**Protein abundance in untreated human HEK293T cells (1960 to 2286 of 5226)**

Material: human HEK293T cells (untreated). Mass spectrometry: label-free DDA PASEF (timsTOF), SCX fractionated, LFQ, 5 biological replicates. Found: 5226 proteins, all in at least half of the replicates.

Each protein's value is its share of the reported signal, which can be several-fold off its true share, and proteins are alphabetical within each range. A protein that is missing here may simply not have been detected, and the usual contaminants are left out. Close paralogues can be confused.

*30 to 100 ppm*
3-ketoacyl-CoA thiolase, peroxisomal (ACAA1)
Complex I assembly factor ACAD9, mitochondrial (ACAD9)
Acyl-coenzyme A thioesterase 1 (ACOT1/ACOT2)
Acetyl-coenzyme A synthetase 2-like, mitochondrial (ACSS1)
Gamma-adducin (ADD3)
ADP-dependent glucokinase (ADPGK)
Axin interactor, dorsalization-associated protein (AIDA)
Aflatoxin B1 aldehyde reductase member 2 (AKR7A2/AKR7L)
Centrosome-associated protein ALMS1 (ALMS1)
Ankyrin repeat domain-containing protein 17 (ANKRD17)
AP-2 complex subunit alpha-1 (AP2A1)
AP-2 complex subunit mu (AP2M1)
AP-3 complex subunit delta-1 (AP3D1)
MICOS complex subunit MIC27 (APOOL)
ADP-ribosylation factor GTPase-activating protein 1 (ARFGAP1)
Rho GTPase-activating protein 19 (ARHGAP19)
Armadillo repeat-containing protein 6 (ARMC6)
Protein ARV1 (ARV1)
ATPase family AAA domain-containing protein 3B (ATAD3B)
Endoplasmic reticulum transmembrane helix translocase (ATP13A1)
V-type proton ATPase 116 kDa subunit a 1 (ATP6V0A1)
V-type proton ATPase subunit B, brain isoform (ATP6V1B2)
Beta-1,4-glucuronyltransferase 1 (B4GAT1)
Bromodomain adjacent to zinc finger domain protein 2A (BAZ2A)
B-cell CLL/lymphoma 7 protein family member B (BCL7B)
Protein bicaudal D homolog 2 (BICD2)
Biliverdin reductase A (BLVRA)
Nucleosome-remodeling factor subunit BPTF (BPTF)
Bromodomain-containing protein 3 (BRD3)
BRO1 domain-containing protein BROX (BROX)
Carbonic anhydrase-related protein (CA8)
Calpastatin (CAST)
Coiled-coil and C2 domain-containing protein 1B (CC2D1B)
Coiled-coil domain-containing protein 134 (CCDC134)
Thyroid transcription factor 1-associated protein 26 (CCDC59)
G2/mitotic-specific cyclin-B1 (CCNB1)
Translation initiation factor eIF2 assembly protein (CDC123)
Cell division cycle protein 27 homolog (CDC27)
Cell division cycle-associated protein 2 (CDCA2)
CDK5 regulatory subunit-associated protein 3 (CDK5RAP3)
Chromodomain Y-like protein (CDYL)
CUGBP Elav-like family member 1 (CELF1)
Cilia- and flagella-associated protein 298 (CFAP298)
Probable cytosolic iron-sulfur protein assembly protein CIAO1 (CIAO1)
CLIP-associating protein 1 (CLASP1)
Chloride channel CLIC-like protein 1 (CLCC1)
Methylosome subunit pICln (CLNS1A)
Carboxymethylenebutenolidase homolog (CMBL)
Cytosolic non-specific dipeptidase (CNDP2)
Protein canopy homolog 3 (CNPY3)
Coatomer subunit gamma-2 (COPG2)
COP9 signalosome complex subunit 2 (COPS2)
COP9 signalosome complex subunit 5 (COPS5)
Coronin-1B (CORO1B)
Coactosin-like protein (COTL1)
Oxygen-dependent coproporphyrinogen-III oxidase, mitochondrial (CPOX)
Cleavage and polyadenylation specificity factor subunit 2 (CPSF2)
Casein kinase I isoform epsilon (CSNK1E)
Casein kinase II subunit alpha (CSNK2A1)
C-terminal-binding protein 1 (CTBP1)
Lysosomal protective protein (CTSA)
Cullin-2 (CUL2)
Pre-mRNA-splicing factor CWC22 homolog (CWC22)
Dachshund homolog 1 (DACH1)
mRNA-decapping enzyme 1A (DCP1A)
Probable ATP-dependent RNA helicase DDX28 (DDX28)
Probable ATP-dependent RNA helicase DDX41 (DDX41)
ATP-dependent RNA helicase DDX50 (DDX50)
2,4-dienoyl-CoA reductase [(3E)-enoyl-CoA-producing], mitochondrial (DECR1)
Derlin-1 (DERL1)
Pre-mRNA-splicing factor ATP-dependent RNA helicase PRP16 (DHX38)
Putative ATP-dependent RNA helicase DHX57 (DHX57)
ATP-dependent RNA helicase DHX8 (DHX8)
Death-inducer obliterator 1 (DIDO1)
Disks large homolog 1 (DLG1)
DnaJ homolog subfamily A member 2 (DNAJA2)
DnaJ homolog subfamily A member 3, mitochondrial (DNAJA3)
DnaJ homolog subfamily C member 10 (DNAJC10)
Protein DPCD (DPCD)
Dihydropyrimidinase-related protein 5 (DPYSL5)
Dr1-associated corepressor (DRAP1)
Developmentally-regulated GTP-binding protein 2 (DRG2)
D-aminoacyl-tRNA deacylase 1 (DTD1)
tRNA-dihydrouridine(20) synthase [NAD(P)+]-like (DUS2)
Delta(3,5)-Delta(2,4)-dienoyl-CoA isomerase, mitochondrial (ECH1)
Enhancer of mRNA-decapping protein 3 (EDC3)
EH domain-containing protein 4 (EHD4)
Histone-lysine N-methyltransferase EHMT2 (EHMT2)
Translation initiation factor eIF2B subunit alpha (EIF2B1)
Translation initiation factor eIF2B subunit beta (EIF2B2)
Eukaryotic translation initiation factor 3 subunit F (EIF3F)
Elongin-A (ELOA)
Elongator complex protein 2 (ELP2)
ER membrane protein complex subunit 3 (EMC3)
Histone acetyltransferase p300 (EP300)
Endoplasmic reticulum-Golgi intermediate compartment protein 3 (ERGIC3)
Exosome complex component MTR3 (EXOSC6)
Histone-lysine N-methyltransferase EZH2 (EZH2)
FAS-associated factor 1 (FAF1)
Protein FAM114A2 (FAM114A2)
Protein FAM50A (FAM50A)
Protein FAM98B (FAM98B)
Fanconi anemia group I protein (FANCI)
Fatty acyl-CoA reductase 1 (FAR1)
rRNA-processing protein FCF1 homolog (FCF1)
Forkhead box protein K1 (FOXK1)
RNA-binding protein FXR2 (FXR2)
GTPase-activating protein and VPS9 domain-containing protein 1 (GAPVD1)
Golgi-specific brefeldin A-resistance guanine nucleotide exchange factor 1 (GBF1)
GDP-L-fucose synthase (GFUS)
Growth hormone-inducible transmembrane protein (GHITM)
DNA replication complex GINS protein PSF1 (GINS1)
PDZ domain-containing protein GIPC1 (GIPC1)
Mannose-1-phosphate guanylyltransferase regulatory subunit alpha (GMPPA)
Glucosamine-6-phosphate deaminase 1 (GNPDA1)
Aspartate aminotransferase, cytoplasmic (GOT1)
G-patch domain and KOW motifs-containing protein (GPKOW)
GrpE protein homolog 1, mitochondrial (GRPEL1)
Glutathione S-transferase Mu 3 (GSTM3)
Transcription initiation factor IIB (GTF2B)
General transcription factor 3C polypeptide 2 (GTF3C2)
Putative GTP-binding protein 6 (GTPBP6)
Hydroxyacylglutathione hydrolase, mitochondrial (HAGH)
HCLS1-associated protein X-1 (HAX1)
Heme-binding protein 1 (HEBP1)
E3 ubiquitin-protein ligase HECTD3 (HECTD3)
E3 ubiquitin-protein ligase HERC2 (HERC2)
Protein Hikeshi (HIKESHI)
Porphobilinogen deaminase (HMBS)
Abasic site processing protein HMCES (HMCES)
Heme oxygenase 1 (HMOX1)
Heterogeneous nuclear ribonucleoprotein U-like protein 1 (HNRNPUL1)
Estradiol 17-beta-dehydrogenase 11 (HSD17B11)
Isocitrate dehydrogenase [NAD] subunit gamma, mitochondrial (IDH3G)
Integrator complex subunit 10 (INTS10)
Integrator complex subunit 13 (INTS13)
Integrator complex subunit 14 (INTS14)
Importin-11 (IPO11)
Integrin beta-1 (ITGB1)
Uncharacterized protein KIAA1143 (KIAA1143)
Kinesin-like protein KIF2C (KIF2C)
Keratin, type II cytoskeletal 8 (KRT8)
Endoribonuclease LACTB2 (LACTB2)
Leucine--tRNA ligase, mitochondrial (LARS2)
LIM and SH3 domain protein 1 (LASP1)
Galectin-related protein (LGALSL)
Legumain (LGMN)
Lipase maturation factor 2 (LMF2)
Leucyl-cystinyl aminopeptidase (LNPEP)
Alpha-2-macroglobulin receptor-associated protein (LRPAP1)
Protein LSM14 homolog A (LSM14A)
Lanosterol synthase (LSS)
E3 ubiquitin-protein ligase listerin (LTN1)
Leucine-zipper-like transcriptional regulator 1 (LZTR1)
Microtubule-associated protein 9 (MAP9)
Muscleblind-like protein 1 (MBNL1)
Malonyl-CoA-acyl carrier protein transacylase, mitochondrial (MCAT)
Methylcrotonoyl-CoA carboxylase beta chain, mitochondrial (MCCC2)
Mediator of RNA polymerase II transcription subunit 12 (MED12)
Methionine aminopeptidase 1 (METAP1)
Transport and Golgi organization protein 1 homolog (MIA3)
Malectin (MLEC)
Corrinoid adenosyltransferase MMAB (MMAB)
MOB-like protein phocein (MOB4)
Mannose-P-dolichol utilization defect 1 protein (MPDU1)
Myelin protein zero-like protein 1 (MPZL1)
Methylthioribose-1-phosphate isomerase (MRI1)
Large ribosomal subunit protein bL12m (MRPL12)
Large ribosomal subunit protein uL24m (MRPL24)
Large ribosomal subunit protein mL37 (MRPL37)
Large ribosomal subunit protein mL38 (MRPL38)
Large ribosomal subunit protein mL44 (MRPL44)
Large ribosomal subunit protein uL29m (MRPL47)
Large ribosomal subunit protein mL48 (MRPL48)
Small ribosomal subunit protein uS5m (MRPS5)
Small ribosomal subunit protein uS7m (MRPS7)
Metaxin-1 (MTX1)
Metaxin-2 (MTX2)
Unconventional myosin-Ic (MYO1C)
Nicotinamide phosphoribosyltransferase (NAMPT)
Nibrin (NBN)
Protein NDRG2 (NDRG2)
NADH dehydrogenase [ubiquinone] 1 alpha subcomplex subunit 8 (NDUFA8)
NADH dehydrogenase [ubiquinone] 1 alpha subcomplex assembly factor 4 (NDUFAF4)
NADH dehydrogenase [ubiquinone] 1 beta subcomplex subunit 9 (NDUFB9)
Adaptin ear-binding coat-associated protein 2 (NECAP2)
Nectin-2 (NECTIN2)
Neurofilament medium polypeptide (NEFM)
Negative elongation factor A (NELFA)
Ribosome quality control complex subunit NEMF (NEMF)
Cysteine desulfurase (NFS1)
NF-X1-type zinc finger protein NFXL1 (NFXL1)
Protein NipSnap homolog 1 (NIPSNAP1)
NAD(P) transhydrogenase, mitochondrial (NNT)
Polynucleotide 5'-hydroxyl-kinase NOL9 (NOL9)
Nuclear protein localization protein 4 homolog (NPLOC4)
Histone-lysine N-methyltransferase NSD2 (NSD2)
Cytosolic 5'-nucleotidase 3A (NT5C3A)
Iron-sulfur cluster transfer protein NUBPL (NUBPL)
NudC domain-containing protein 1 (NUDCD1)
FMR1-interacting protein NUFIP2 (NUFIP2)
Nucleoporin p58/p45 (NUP58)
Occludin (OCLN)
Opioid growth factor receptor (OGFR)
Oxysterol-binding protein-related protein 11 (OSBPL11)
Oxysterol-binding protein-related protein 9 (OSBPL9)
Oligosaccharyltransferase complex subunit OSTC (OSTC)
OTU domain-containing protein 4 (OTUD4)
Succinyl-CoA:3-ketoacid coenzyme A transferase 1, mitochondrial (OXCT1)
Endoplasmic reticulum protein SC65 (P3H4)
Polyadenylate-binding protein-interacting protein 1 (PAIP1)
Pre-mRNA cleavage complex 2 protein Pcf11 (PCF11)
Prenylcysteine oxidase 1 (PCYOX1)
Programmed cell death protein 5 (PDCD5)
Pyridoxal kinase (PDXK)
ATP-dependent 6-phosphofructokinase, platelet type (PFKP)
Lysine-specific demethylase PHF2 (PHF2)
Phosphatidylinositol 4-phosphate 3-kinase C2 domain-containing subunit alpha (PIK3C2A)
Phospholipase A-2-activating protein (PLAA)
Multifunctional procollagen lysine hydroxylase and glycosyltransferase LH3 (PLOD3)
Phosphomannomutase 2 (PMM2)
DNA polymerase alpha subunit B (POLA2)
DNA polymerase delta subunit 3 (POLD3)
DNA-directed RNA polymerase II subunit RPB7 (POLR2G)
DNA-directed RNA polymerase III subunit RPC4 (POLR3D)
Suppressor of SWI4 1 homolog (PPAN)
Peptidyl-prolyl cis-trans isomerase-like 3 (PPIL3)
Protein phosphatase methylesterase 1 (PPME1)
Protein phosphatase 1 regulatory subunit 14C (PPP1R14C)
Serine/threonine-protein phosphatase 2A 56 kDa regulatory subunit epsilon isoform (PPP2R5E)
Serine/threonine-protein phosphatase 4 regulatory subunit 2 (PPP4R2)
Prolyl endopeptidase-like (PREPL)
DNA primase small subunit (PRIM1)
cAMP-dependent protein kinase catalytic subunit alpha (PRKACA)
Phosphoribosyl pyrophosphate synthase-associated protein 2 (PRPSAP2)
Proteasome subunit alpha type-2 (PSMA2)
Proteasome subunit beta type-6 (PSMB6)
26S proteasome non-ATPase regulatory subunit 10 (PSMD10)
Tyrosine-protein phosphatase non-receptor type 1 (PTPN1)
Peptidyl-tRNA hydrolase 2, mitochondrial (PTRH2)
Pumilio homolog 3 (PUM3)
Transcriptional activator protein Pur-alpha (PURA)
Glycogen phosphorylase, brain form (PYGB)
Ras-related protein Rab-6B (RAB6B)
E3 ubiquitin-protein ligase RBBP6 (RBBP6)
RNA-binding motif protein, X-linked 2 (RBMX2)
REST corepressor 1 (RCOR1)
Radixin (RDX)
MHC class II regulatory factor RFX1 (RFX1)
Chaperone Ric-8A (RIC8A)
2-iminobutanoate/2-iminopropanoate deaminase (RIDA)
Regulator of microtubule dynamics protein 1 (RMDN1)
E3 ubiquitin-protein ligase RNF138 (RNF138)
RING-box protein 2 (RNF7)
Rho-associated protein kinase 2 (ROCK2)
Regulation of nuclear pre-mRNA domain-containing protein 2 (RPRD2)
Ribosomal protein eS27-like (RPS27L)
Small ribosomal subunit protein uS14 (RPS29)
Ras suppressor protein 1 (RSU1)
Serine--tRNA ligase, mitochondrial (SARS2)
Lysosome membrane protein 2 (SCARB2)
Selenocysteine lyase (SCLY)
Protein transport protein Sec24A (SEC24A)
Protein transport protein Sec31A (SEC31A)
Sentrin-specific protease 3 (SENP3)
Small glutamine-rich tetratricopeptide repeat-containing protein alpha (SGTA)
Serine hydroxymethyltransferase, cytosolic (SHMT1)
NAD-dependent protein deacylase sirtuin-5, mitochondrial (SIRT5)
Mitochondrial adenyl nucleotide antiporter SLC25A24 (SLC25A24)
Long-chain fatty acid transport protein 4 (SLC27A4)
Kanadaptin (SLC4A1AP)
Mothers against decapentaplegic homolog 2 (SMAD2)
SWI/SNF-related matrix-associated actin-dependent regulator of chromatin subfamily A member 1 (SMARCA1)
Synaptosomal-associated protein 29 (SNAP29)
U1 small nuclear ribonucleoprotein C (SNRPC)
Small nuclear ribonucleoprotein Sm D1 (SNRPD1)
Beta-1-syntrophin (SNTB1)
Sorting nexin-1 (SNX1)
Spectrin beta chain, non-erythrocytic 2 (SPTBN2)
Helicase SRCAP (SRCAP)
SRSF protein kinase 2 (SRPK2)
Double-stranded RNA-binding protein Staufen homolog 1 (STAU1)
Serine/threonine-protein kinase 26 (STK26)
STE20/SPS1-related proline-alanine-rich protein kinase (STK39)
Spermatid perinuclear RNA-binding protein (STRBP)
Striatin-interacting protein 1 (STRIP1)
E3 ubiquitin-protein ligase CHIP (STUB1)
Transcription elongation factor SPT6 (SUPT6H)
Synaptogyrin-1 (SYNGR1)
TBC1 domain family member 15 (TBC1D15)
TBC1 domain family member 4 (TBC1D4)
Transducin beta-like protein 2 (TBL2)
Tyrosyl-DNA phosphodiesterase 2 (TDP2)
Very-long-chain enoyl-CoA reductase (TECR)
Telomeric repeat-binding factor 2-interacting protein 1 (TERF2IP)
tRNA (guanine(6)-N(2))-methyltransferase THUMP3 (THUMPD3)
Cytotoxic granule associated RNA binding protein TIA1 (TIA1)
Transmembrane 9 superfamily member 2 (TM9SF2)
Transmembrane emp24 domain-containing protein 4 (TMED4)
TATA element modulatory factor (TMF1)
Toll-interacting protein (TOLLIP)
Torsin-1A-interacting protein 2 (TOR1AIP2)
TRAF-type zinc finger domain-containing protein 1 (TRAFD1)
Multifunctional methyltransferase subunit TRM112-like protein (TRMT112)
Tetraspanin-3 (TSPAN3)
Speckle targeted PIP5K1A-regulated poly(A) polymerase (TUT1)
Ubiquilin-2 (UBQLN2)
Ubiquitin carboxyl-terminal hydrolase isozyme L1 (UCHL1)
Uroporphyrinogen decarboxylase (UROD)
Ubiquitin carboxyl-terminal hydrolase 19 (USP19)
Something about silencing protein 10 (UTP3)
U3 small nucleolar RNA-associated protein 4 homolog (UTP4)
Vasodilator-stimulated phosphoprotein (VASP)
Ribosome biogenesis protein WDR12 (WDR12)
tRNA (34-2'-O)-methyltransferase regulator WDR6 (WDR6)
Telomerase Cajal body protein 1 (WRAP53)
Pre-mRNA-splicing factor SYF1 (XAB2)
DNA repair protein complementing XP-A cells (XPA)
DNA repair protein XRCC4 (XRCC4)
Synaptobrevin homolog YKT6 (YKT6)
ATP-dependent zinc metalloprotease YME1L1 (YME1L1)
3'-5' RNA helicase YTHDC2 (YTHDC2)
Transcriptional repressor protein YY1 (YY1)
AN1-type zinc finger protein 5 (ZFAND5)
Zinc finger MYM-type protein 3 (ZMYM3)
Cytoplasmic 60S subunit biogenesis factor ZNF622 (ZNF622)
Centromere/kinetochore protein zw10 homolog (ZW10)